# AJUBA (LIM domain-containing protein ajuba), Homo sapiens

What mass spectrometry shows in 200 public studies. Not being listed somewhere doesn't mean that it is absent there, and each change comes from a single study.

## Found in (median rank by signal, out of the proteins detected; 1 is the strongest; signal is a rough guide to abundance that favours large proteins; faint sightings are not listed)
- oral squamous cell carcinoma  #960 of 4600 (1 study)
- IMR-90 cells  #1600 of 7500 (1 study)
- NCI-H292 cells  #1400 of 6000 (1 study)
- esophagus  #1200 of 3400 (1 study)
- A1847 cells  #1700 of 4400 (1 study)
- luminal progenitor cells  #2000 of 5800 (1 study)
- SCaBER cells  #2100 of 5400 (1 study)
- LS180 cells  #3000 of 11000 (1 study)
- BxPC-3 cells  #1400 of 2400 (1 study)
- HepG2 cells  #2400 of 7200 (15 studies, middle half 2200 to 3100)
- SQ20B cells  #1700 of 3200 (1 study)
- VL-17A cells  #2300 of 6100 (1 study)
- iPSC-derived midbrain progenitor cells  #2400 of 6700 (1 study)
- Merkel cell carcinoma xenograft tumor (Homo sapiens with Mus musculus)  #3100 of 11000 (1 study)
- urothelial cells  #2700 of 7500 (1 study)
- 1321N1 cells  #3400 of 11000 (1 study)
- renal proximal tubular epithelial cells  #2800 of 7500 (1 study)
- SK-OV-3 cells  #2000 of 3900 (1 study)
- iPSC-derived retinal pigment epithelium  #2800 of 7600 (1 study)
- renal proximal tubular epithelial cells (Homo sapiens with BK polyomavirus)  #2900 of 7500 (1 study)
- urothelial cells (Homo sapiens with BK polyomavirus)  #2900 of 7500 (1 study)
- MDA-MB-231-LM2 cells  #2500 of 5600 (1 study)
- SW1990 cells  #2800 of 7000 (1 study)
- MDA-MB-231 cells  #2600 of 5800 (16 studies, middle half 2200 to 2800)
- U2OS cells  #2900 of 7400 (7 studies, 2700 to 6300)
- PSN1 cells  #3400 of 8900 (1 study)
- HMC3 cells  #3200 of 8200 (1 study)
- induced hepatocytes  #2800 of 5900 (1 study)
- HaCaT cells  #3300 of 8400 (3 studies, 3100 to 5100)
- HCT-15 cells  #2800 of 5900 (2 studies, 2100 to 3500)
- A2780 cells  #3200 of 7300 (1 study)
- ovarian clear cell carcinoma cells  #2900 of 6100 (1 study)
- keratinocytes  #2300 of 3800 (1 study)
- DLD-1 cells  #3300 of 7800 (4 studies, 2400 to 4100)
- H441 cells  #3400 of 7700 (2 studies, 3300 to 3400)
- SCC61 cells  #2200 of 3300 (1 study)
- MDA-MB-468 cells  #3700 of 8200 (2 studies, 3600 to 3700)
- OVCAR-8 cells  #3300 of 6600 (1 study)
- Huh7 cells  #3700 of 7900 (6 studies, 2900 to 4900)
- PC-3 cells  #3600 of 7500 (4 studies, 2800 to 4300)
- SNU-C5 cells (Homo sapiens with Escherichia coli)  #4000 of 9100 (1 study)
- SNU-C5 cells  #3700 of 8000 (1 study)
- bronchial epithelial cells (Homo sapiens with Severe acute respiratory syndrome coronavirus 2)  #3100 of 5400 (1 study)
- LM2 cells  #3600 of 7400 (1 study)
- bronchial epithelial cells (Homo sapiens with Severe acute respiratory syndrome-related coronavirus)  #3100 of 5400 (1 study)
- HaCaT cells (Homo sapiens with Human alphaherpesvirus 1)  #3400 of 6600 (1 study)
- MFM223 and MDA-MB-231 cells  #3600 of 6900 (1 study)
- EGI-1 cells  #3300 of 5800 (1 study)
- bronchial epithelial cells  #3200 of 5500 (1 study)
- Huh7 cells (Homo sapiens with MERS coronavirus)  #3700 of 6900 (1 study)
- SK-BR-3 cells  #3300 of 5600 (1 study)
- T47D cells  #3300 of 5600 (1 study)
- trophoblast stem cells  #3200 of 5200 (2 studies, 2800 to 3700)
- colon cancer cells  #3500 of 6100 (1 study)
- A375 cells  #3600 of 6400 (2 studies, 3200 to 4100)
- Huh7 cells (Homo sapiens with SARS coronavirus)  #3700 of 6500 (1 study)
- AsPC-1 cells  #3800 of 6700 (1 study)
- jejunal enteroids  #3800 of 6700 (1 study)
- SaOS-2 cells  #4000 of 7000 (1 study)
- D283 Med cells  #4600 of 9600 (1 study)
- SUM159PT cells  #3500 of 5600 (1 study)
- hTERT RPE-1 cells  #4200 of 7800 (2 studies, 3500 to 4900)
- Caco-2 cells  #3500 of 5200 (1 study)
- LX-2 cells  #4100 of 7300 (2 studies, 3500 to 4700)
- T24 cells  #4300 of 7700 (2 studies, 3900 to 4700)
- A549 cells  #4300 of 7500 (9 studies, middle half 4000 to 5100)
- neural stem cells  #4500 of 8400 (2 studies, 4300 to 4700)
- Panc-1 cells  #4200 of 7200 (4 studies, 3200 to 5600)
- SNU-423 cells  #4100 of 6600 (1 study)
- SW620 cells  #4300 of 7200 (2 studies, 4200 to 4400)
- HCT116 cells  #4600 of 8100 (8 studies, middle half 4200 to 5300)
- NCI-H2030 cells  #3800 of 5600 (2 studies, 3400 to 4200)
- LS1034 cells  #4500 of 7900 (1 study)
- SKOV3-IP1 cells  #4100 of 6300 (1 study)
- giant cell tumor of bone cells  #4300 of 7000 (1 study)
- GAMG cells  #4400 of 7400 (1 study)
- prostate cancer cells  #4000 of 5800 (2 studies, 1300 to 6600)
- iPSC-derived cardiomyocytes  #5500 of 11000 (1 study)
- cancer cell lines  #4500 of 7300 (1 study)
- embryoid bodies  #4500 of 7200 (1 study)
- SK-MEL-28 cells  #5500 of 11000 (1 study)
- skin organoid epidermis  #4400 of 7100 (1 study)
- Hep3B2.1-7 cells  #4400 of 6600 (1 study)
- kidney tubular epithelial cells  #5200 of 9200 (1 study)
- ARPE-19 cells  #4900 of 8300 (1 study)
- SW480 cells  #4800 of 7900 (1 study)
- hESC-derived organoids  #4700 of 7200 (1 study)
- RCC4 cells  #4400 of 6300 (1 study)
- HEK293 cells  #4800 of 7500 (2 studies, 2700 to 6900)
- Huh7 cells (Homo sapiens with Severe acute respiratory syndrome coronavirus 2)  #4900 of 7600 (1 study)
- lentoid bodies  #5300 of 8700 (1 study)
- EA.hy926 cells  #5100 of 7900 (2 studies, 3800 to 6300)
- MCF10A cells  #4900 of 7300 (4 studies, 3200 to 5300)
- retinal pigment epithelium  #4900 of 7100 (1 study)
- colon organoids  #5000 of 7500 (1 study)
- KBM-7 cells  #5100 of 7500 (1 study)
- mesenchymal stem cells  #5100 of 7500 (1 study)
- 1BR3-hTERT cells  #5000 of 7400 (1 study)
- NCI-H1975 cells  #5200 of 7900 (1 study)
- trophectoderm-like cells  #5600 of 8600 (1 study)
- induced pluripotent stem cells  #5400 of 8000 (5 studies, 3600 to 6200)
- fibroblasts (Homo sapiens with Murine respirovirus)  #5100 of 7300 (1 study)
- SU.86.86 cells  #5300 of 7900 (1 study)
- SK-MEL-147 cells  #5400 of 8000 (1 study)
- MCF7 cells  #5600 of 8600 (1 study)
- KYSE-270 cells  #5500 of 8300 (1 study)
- head and neck squamous cell carcinoma tumor  #5900 of 9200 (1 study)
- lymphoma cell lines  #6200 of 9100 (1 study)

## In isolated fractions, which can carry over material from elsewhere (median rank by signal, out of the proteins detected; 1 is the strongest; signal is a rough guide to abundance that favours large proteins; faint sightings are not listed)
- Huh7 cells, cytoplasm  #1300 of 5700 (1 study)

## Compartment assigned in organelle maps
- cytosol  A549 cells

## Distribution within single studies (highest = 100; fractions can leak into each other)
- pleura cancer cell lines 100, thyroid cancer cells 48, esophagus cancer cell lines 45, upper aerodigestive tract cancer cell lines 40, down to haematopoietic and lymphoid cancer cell lines 12
- HCC1937 cells 100, HCC1954 cells 96, HCC1569 cells 83, BT-549 cells 59, down to LCC2 cells 38
- SUM185PE cells 100, MDA-MB-231 cells 64, HCC1937 cells 62, MDA-MB-453 cells 47, down to HCC2157 cells 29
- MHH-CALL-2 cells 100, NALM-16 cells 68, RPMI-8402 cells 67, RCH-ACV cells 65, down to TALL-104 cells 15
- CAL-33 cells 100, SK-N-AS cells 17, HEK293T cells 11, Jurkat cells 11
- U2OS cells 100, RPE1 cells 72, HCT116 cells 37, HEK293T cells 11
- HepG2 cells 100, Hep3B cells 81, HLF cells 74, HuH-1 cells 70, down to SNU-182 cells 9
- NCI-H2030 cells 100, NCI-H1975 cells 47, SK-MEL-147 cells 40, A431 cells 37, down to BLM cells 11
- SW1990 cells 100, AsPC-1 cells 53, PANC-1 cells 30, HPAC cells 27, down to MIA PaCa-2 cells 1
- HepG2 cells 100, U2OS cells 62, A549 cells 22, RKO cells 10, down to K562 cells 3

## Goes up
- BRAF inhibitor-resistant vs sensitive A375 cells — human A375 melanoma cells — 10× (n=3)
- tubercidin vs DMSO, SARS-CoV-2 infected — human A549-ACE2 cells — 1.7× (n=4)
- doxycycline-induced EWSR1-FLI1 knockdown vs untreated — human A673 Ewing sarcoma cells with doxycycline-inducible EWSR1-FLI1 shRNA — 1.7× (n=3)
- TGS1 knockdown vs control shRNA — human acute myeloid leukaemia cells — 2.2× (n=3)
- embryoid bodies vs iPSCs — embryoid bodies differentiated from human hi12 iPSCs vs human hi12 induced pluripotent stem cells — 2.3× (n=3)
- embryoid body differentiation vs undifferentiated stem cells — embryoid bodies differentiated from human H9 embryonic stem cells vs human H9 embryonic stem cells — 1.3× (n=3)
- doxycycline-induced SPG7 E409Q vs uninduced (DMSO) — human HEK cells with inducible His-tagged SPG7 — 1.6× (n=5)
- MLN4924 (2 µM, 24 h) vs DMSO — human HEK293T cells — 3× (n=3)
- chronic heat stress 39 °C for 4 days vs 37 °C, Hsp90α knockout — human HEK293T cells — 2.6× (n=3)
- chronic heat stress 39 °C for 4 days vs 37 °C, Hsp90β knockout — human HEK293T cells — 1.6× (n=3)
- MLN4924 vs DMSO in complete medium — human HEK293T cells — 3× (n=4)
- MLN4924 vs DMSO in cysteine-free medium — human HEK293T cells — 3.1× (n=4)
- MG132 (from 2 h after infection) vs no MG132, in vaccinia virus infection at 12 h — human HFFF-TERT fibroblasts — 1.4× (n=3)
- elesclomol with CuCl2 vs vehicle (DMSO) — human HT-1080 fibrosarcoma cells — 1.9× (n=3)
- NCGC-6782 (1 µM, 24 h) vs DMSO — human HT-1080 cells — 17× (n=4)
- DMAG-17 (3 days) vs untreated — proliferative early-passage human IMR90 lung fibroblasts — 3.1× (n=3)
- serum starvation (0.01% FBS, 1 day) vs complete medium — proliferative early-passage human IMR90 lung fibroblasts — 2.2× (n=3)
- 8 uM Bortezomib (4 h) vs untreated, proliferative cells — human IMR90 lung fibroblasts — 2× (n=4)
- 8 uM Bortezomib (4 h) vs untreated, senescent cells — human IMR90 lung fibroblasts — 1.7× (n=4)
- induced hepatocytes vs iPSCs, both control — induced hepatocytes differentiated from human iPSCs in culture vs human induced pluripotent stem cells — 1.6× (n=5)
- chronic BRAF-inhibitor resistant vs parental, both DMSO-treated — human K029A melanoma cells — 6× (n=3)
- pitavastatin plus GGPP vs pitavastatin alone, in BRAF-inhibitor resistant cells — human K029A melanoma cells — 1.7× (n=3)
- differentiation day 2 (48 h) vs proliferating myoblasts (day -1) — immortalized human KM155C25 skeletal muscle satellite cells — 1.6× (n=3)
- differentiation day 3 (72 h) vs proliferating myoblasts (day -1) — immortalized human KM155C25 skeletal muscle satellite cells — 1.7× (n=3)
- differentiation day 4 (96 h) vs proliferating myoblasts (day -1) — immortalized human KM155C25 skeletal muscle satellite cells — 1.8× (n=3)
- PLXNB2 siRNA knockdown vs control siRNA, both as clusters — human MDA-MB-231 breast cancer cells — 1.8× (n=3)
- MDA-MB-231 triple-negative breast cancer cells vs non-tumorigenic MCF-10A cells — human MDA-MB-231 breast cancer cells vs human MCF-10A breast epithelial cells — 2.4× (n=9)
- radioresistant vs parental (radiosensitive) — human MDA-MB-231 triple-negative breast cancer cells — 3.1× (n=3)
- 12 h after enzymatic dissociation vs undissociated monolayer — human induced pluripotent stem cell-derived retinal pigment epithelium monolayers — 1.3× (n=3)
- 48 h after enzymatic dissociation vs undissociated monolayer — human induced pluripotent stem cell-derived retinal pigment epithelium monolayers — 1.7× (n=3)
- 3D culture vs 2D culture — human SK-HEP-1 hepatocellular carcinoma cells — 1.9× (n=4)
- acidic pH 6.4 vs pH 7.4, both in hypoxia — human SW1222 colorectal cancer cells — 2.1× (n=3)
- SW620 vs SW480 cells — human SW620 colorectal adenocarcinoma cells vs human SW480 colorectal adenocarcinoma cells — 1.6× (n=3)
- 2% DMSO vs N2B27 medium without DMSO — human naive pluripotent stem cells differentiated in 2D culture toward trophectoderm — 1.8×
- TBXT-inhibiting DARPin D4 vs control DARPin E3_5, both with non-targeting sgRNA — human UM-Chor1 chordoma cells expressing Cas9 — 1.6× (n=3)

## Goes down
- 22Rv1 prostate cancer cells vs benign RWPE-1 cells, both in MEM — human 22Rv1 prostate cancer cells vs human RWPE-1 benign prostate epithelial cells — 7.3× (n=3)
- prototypic OROV BeAn infection vs mock — brain organoids derived from human induced pluripotent stem cells — 2× (n=3)
- BT-549 triple-negative breast cancer cells vs non-tumorigenic MCF-10A cells — human BT-549 breast cancer cells vs human MCF-10A breast epithelial cells — 2.2× (n=9)
- TNFa-mix vs untreated — human Caco-2 cells — 2.2× (n=6)
- Torin plus CK2 inhibitor vs Torin alone — cultured human cells (FamC set) — 1.5× (n=4)
- Torin vs DMSO — cultured human cells (FamB set) — 1.5× (n=4)
- Torin plus CK2 inhibitor vs Torin alone — cultured human cells (FamB set) — 1.5× (n=4)
- 14 days of differentiation (PBS) vs undifferentiated — human neural stem cells differentiated in culture for 14 days vs human neural stem cells in culture — 2× (n=3)
- doxycycline-induced EWSR1-ERG knockdown vs untreated — human EW-3 Ewing sarcoma cells with doxycycline-inducible EWSR1-ERG shRNA — 1.5× (n=3)
- 5 µM FRB44 vs untreated — patient-derived GNS166 glioma stem cells cultured as adherent neural stem cell cultures — 3.2× (n=4)
- 5 µM FRB56 vs untreated — patient-derived GNS166 glioma stem cells cultured as adherent neural stem cell cultures — 2.3× (n=4)
- gefitinib-resistant HCC827/GR vs parental HCC827 — human HCC827 lung adenocarcinoma cells — 1.6× (n=3)
- Ngn2-induced neurons (18 days) vs hiPSCs — human hiPSC-derived Ngn2-induced neurons vs human hiPSCs — 13× (n=2)
- day 7 of neuronal induction vs undifferentiated iPSCs — human iPSC-derived cells carrying doxycycline-inducible NGN2, cultured feeder-free — quantified only in iPSC (n=3)
- day 14 of neuronal induction vs undifferentiated iPSCs — human iPSC-derived cells carrying doxycycline-inducible NGN2, cultured feeder-free — 3.1× (n=3)
- iPSC-derived endothelial cells (day 21) vs undifferentiated iPSCs — human iPSC-derived endothelial cells vs human induced pluripotent stem cells — quantified only in iPSC (n=3)
- day 14 of neuronal differentiation vs undifferentiated iPSCs — human KOLF2.1J iPSCs differentiated into neurons in culture — 6.7× (n=5)
- day 21 of neuronal differentiation vs undifferentiated iPSCs — human KOLF2.1J iPSCs differentiated into neurons in culture — 3.6× (n=5)
- day 28 of neuronal differentiation vs undifferentiated iPSCs — human KOLF2.1J iPSCs differentiated into neurons in culture — 3.7× (n=5)
- basal-out suspension culture vs Matrigel culture, both in differentiation medium for 6 days — human jejunal enteroids derived from adult stem cells — 7.8× (n=4)
- apical-out suspension culture vs Matrigel culture, both in differentiation medium for 6 days — human jejunal enteroids derived from adult stem cells — 4.2× (n=4)
- pitavastatin (24 h) vs DMSO, in BRAF-inhibitor resistant cells — human K029A melanoma cells — 1.8× (n=3)
- pitavastatin (24 h) vs DMSO, in LacZ-expressing cells — chronically BRAF-inhibitor adapted human K029A melanoma cells — 1.4× (n=3)
- LNCaP prostate cancer cells vs benign RWPE-1 cells, both in MEM — human LNCaP prostate cancer cells vs human RWPE-1 benign prostate epithelial cells — quantified only in RWPE-1 MEM (n=3)
- large cell neuroendocrine carcinoma vs adenocarcinoma — early-stage non-small cell lung cancer tumours — 1.5× (n=10)
- TGF-β1 (10 days) vs untreated — human MCF10A cells — 1.5× (n=2)
- tamoxifen-resistant (TAMR) vs parental, both serum-starved and unstimulated — human MCF7 breast cancer cells — 3× (n=3)
- tamoxifen-resistant (TAMR) cells with 4-hydroxytamoxifen vs parental cells in normal medium — human MCF7 breast cancer cells — 3.7× (n=3)
- actinomycin D (18 h) vs untreated — human MDA-MB-231 breast cancer cells — 2.3× (n=5)
- IGF1 supplementation vs none, day 7 of differentiation — primary human myotubes differentiated in culture from skeletal muscle myoblasts in serum-free medium — 2.8× (n=4)
- IGF1 supplementation vs none, day 8 of differentiation — primary human myotubes differentiated in culture from skeletal muscle myoblasts in serum-free medium — 2.2× (n=4)
- 5 uM brequinar (24 h) vs DMSO — human PaTu-8988T pancreatic cancer cells — 1.6× (n=3)
- PC3 prostate cancer cells vs benign RWPE-1 cells, both in MEM — human PC3 prostate cancer cells vs human RWPE-1 benign prostate epithelial cells — 3.9× (n=3)
- JNJ-64619178 plus indisulam (96 h) vs DMSO — human PSN1 pancreatic cancer cells — 1.6× (n=8)
- palbociclib 6 days vs 2 days — human RPE1 cells arrested in G1 with palbociclib — 1.6× (n=3)
- enlarged cells vs contact-inhibited cells, both in palbociclib for 6 days — human RPE1 cells arrested in G1 with palbociclib — 1.3× (n=3)
- temozolomide for 13 days vs untreated — human U251 glioblastoma cells under continuous temozolomide treatment — 1.5× (n=5)

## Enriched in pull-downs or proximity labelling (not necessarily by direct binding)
- wild-type envelope pull-down vs control pull-down — anti-FLAG pull-downs from human HaCaT keratinocytes expressing FLAG-tagged dengue virus envelope protein — quantified only in HaCaT WT E (n=3)
- Halo-SAP25 LL149-150AA pull-down vs Halo alone — Halo-tag affinity purifications from transiently transfected human 293T cells — quantified only in SAP25 LL149-150AA (n=3)
- FLAG-STREP-Elongin-C/MYC-Elongin-B pull-down vs FLAG-STREP empty vector pull-down — anti-FLAG/STREP affinity purifications from human HEK293T cells — quantified only in Elongin-C bait (n=3)
- ATG7(2) pull-down vs empty vector pull-down — anti-FLAG pull-downs from human Huh7 cells — 5.3× (n=3)
- ATG7(2) pull-down vs uninduced control pull-down — anti-FLAG pull-downs from human Huh7 cells — 3.7× (n=3)

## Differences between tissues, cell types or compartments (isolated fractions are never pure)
- HepG2 cells vs PH5CH hepatocytes — Homo sapiens — 2.7× higher (n=3)
- HLE cells vs PH5CH hepatocytes — Homo sapiens — 1.8× higher (n=3)
- nucleus vs cytosol — human neural stem cells — 1.9× lower (n=4)

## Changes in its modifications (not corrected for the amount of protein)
- S119 phosphorylation (Q96IF1): RICTOR shRNA vs scrambled shRNA, both not irradiated — human ACHN kidney cancer cells with RICTOR shRNA vs human ACHN kidney cancer cells with scrambled shRNA — 1.6× higher (n=4)
- S119 phosphorylation (Q96IF1): 10% serum (10 min) vs untreated — human DLD-1 cells — 1.8× higher (n=4)
- S119 phosphorylation (Q96IF1): 10% serum (10 min) vs untreated — human HaCaT cells — 1.6× higher (n=4)
- S119 phosphorylation (Q96IF1): cisplatin for 24 h vs untreated, V5 control cells — human OVCAR5 ovarian cancer cells — 1.9× lower (n=4)
- S119 phosphorylation (Q96IF1): cisplatin for 24 h vs untreated, V5-CT45 cells — human OVCAR5 ovarian cancer cells — 2.3× lower (n=4)
- S119 phosphorylation (Q96IF1): brigatinib (2.5 µM, 24 h) vs untreated — human OVCAR-8 ovarian cancer cells — 2.5× higher (n=3)
- S119 phosphorylation (Q96IF1): DYRK1B-SFB overexpression (doxycycline, 36 h) vs DYRK1B control line — human RPE1 epithelial cells — 1.8× lower (n=2)
- S119 phosphorylation (Q96IF1): 4 days vs 0 min of differentiation — human pluripotent stem cells differentiating into cerebral organoids — 1.8× higher (n=4)
- S119 phosphorylation (Q96IF1): 8 days vs 0 min of differentiation — human pluripotent stem cells differentiating into cerebral organoids — 1.5× higher (n=4)
- S133 phosphorylation (Q96IF1): 10% serum (10 min) vs untreated — human HaCaT cells — 3.6× lower (n=4)
- S136 phosphorylation (Q96IF1): brigatinib (2.5 µM, 24 h) vs untreated — human OVCAR-8 ovarian cancer cells — 2.6× higher (n=3)
- S137 phosphorylation (Q96IF1): MRTX1257 (72 h) vs DMSO — human NCI-H358 lung cancer cells — 2.3× lower (n=4)
- S137 phosphorylation (Q96IF1): activation for 18 h vs unstimulated — human Jurkat T cells — 2.2× higher (n=3)
- S137 phosphorylation (Q96IF1): brigatinib (2.5 µM, 24 h) vs untreated — human OVCAR-8 ovarian cancer cells — 2.5× higher (n=3)
- S137 phosphorylation (Q96IF1): DYRK1B-SFB overexpression (doxycycline, 36 h) vs DYRK1B control line — human RPE1 epithelial cells — 1.5× lower (n=2)
- S137 phosphorylation (Q96IF1): 4 days vs 0 min of differentiation — human pluripotent stem cells differentiating into cerebral organoids — 2.3× higher (n=4)
- S137 phosphorylation (Q96IF1): 8 days vs 0 min of differentiation — human pluripotent stem cells differentiating into cerebral organoids — 1.7× higher (n=4)
- S141 phosphorylation (Q96IF1): 10% serum (10 min) vs untreated — human HepG2 cells — 2.3× higher (n=4)
- S141 phosphorylation (Q96IF1): 10% serum (10 min) vs untreated — human ML-1 cells — 3× higher (n=4)
- S155 phosphorylation (Q96IF1): 10% serum (10 min) vs untreated — human HaCaT cells — 40× lower (n=4)
- S159 phosphorylation (Q96IF1): 10% serum (10 min) vs untreated — human ML-1 cells — 2.2× lower (n=4)
- S163 phosphorylation (Q96IF1): 10% serum (10 min) vs untreated — human DLD-1 cells — 32× higher (n=4)
- S163 phosphorylation (Q96IF1): 10% serum (10 min) vs untreated — human ML-1 cells — 1.8× higher (n=4)
- S175 phosphorylation (Q96IF1): 10% serum (10 min) vs untreated — human HaCaT cells — 2.3× lower (n=4)
- S230 phosphorylation (Q96IF1): kinase-dead DYRK1A(K188R)-SFB vs wild-type DYRK1A-SFB overexpression — human RPE-1 retinal pigment epithelial cells — 1.6× higher (n=4)
- S230 phosphorylation (Q96IF1): 4 days vs 0 min of differentiation — human pluripotent stem cells differentiating into cerebral organoids — 1.3× higher (n=4)
- S237 phosphorylation (Q96IF1): 10% serum (10 min) vs untreated — human HaCaT cells — 14× higher (n=4)
- S237 phosphorylation (Q96IF1): 10% serum (10 min) vs untreated — human ML-1 cells — 2.6× higher (n=4)
- S263 phosphorylation (Q96IF1): MRTX1257 (72 h) vs DMSO — human NCI-H358 lung cancer cells — 1.4× lower (n=4)
- S263 phosphorylation (Q96IF1): PIM3 overexpression vs control — human liver cancer cells — 1.7× higher (n=3)
- S263 phosphorylation (Q96IF1): 500 nM HSND80 (4 h) vs DMSO — human MDA-MB-231 breast cancer cells — 2.6× lower (n=4)
- S263 phosphorylation (Q96IF1): USP7 inhibitor (2 h) vs untreated — human retinal pigment epithelial cells — 2× lower (n=3)
- S263 phosphorylation (Q96IF1): USP7 inhibitor (4 h) vs untreated — human retinal pigment epithelial cells — 1.9× lower (n=2)
- S263 phosphorylation (Q96IF1): DYRK1B-SFB overexpression (doxycycline, 36 h) vs DYRK1B control line — human RPE1 epithelial cells — 1.6× higher (n=2)
- S263 phosphorylation (Q96IF1): 2 µM rosiglitazone vs solvent control — differentiated human SGBS adipocytes at day 12 — 4.4× lower (n=4)
- S79 phosphorylation (Q96IF1): glucagon vs vehicle — human hepatocellular carcinoma cells, phosphopeptide-enriched — 6.5× higher (n=4)
- S79 phosphorylation (Q96IF1): PIM3 overexpression vs control — human liver cancer cells — 2× higher (n=3)
- S79 phosphorylation (Q96IF1): cisplatin for 24 h vs untreated, V5 control cells — human OVCAR5 ovarian cancer cells — 1.8× lower (n=4)
- S79 phosphorylation (Q96IF1): cisplatin for 24 h vs untreated, V5-CT45 cells — human OVCAR5 ovarian cancer cells — 2.6× lower (n=4)
- S79 phosphorylation (Q96IF1): brigatinib (2.5 µM, 24 h) vs untreated — human OVCAR-8 ovarian cancer cells — 1.4× higher (n=3)
- S79 phosphorylation (Q96IF1): DYRK1A(WT)-SFB overexpression vs parental — human RPE-1 retinal pigment epithelial cells — 1.5× lower (n=4)
- S79 phosphorylation (Q96IF1): kinase-dead DYRK1A(K188R)-SFB vs wild-type DYRK1A-SFB overexpression — human RPE-1 retinal pigment epithelial cells — 1.8× higher (n=4)
- Y231 phosphorylation (Q96IF1): 10% serum (10 min) vs untreated — human HaCaT cells — 51× lower (n=4)